# A0A8D1WJH1 (Laminin subunit beta-1) in Sus scrofa

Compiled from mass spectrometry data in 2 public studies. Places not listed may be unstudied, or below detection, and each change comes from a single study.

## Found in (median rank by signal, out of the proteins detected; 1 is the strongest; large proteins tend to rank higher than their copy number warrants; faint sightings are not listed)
* vocal fold; no. 180 of 1600 (1 study)
* small intestine submucosa; no. 180 of 1300 (1 study)
* heart; no. 200 of 1400 (1 study)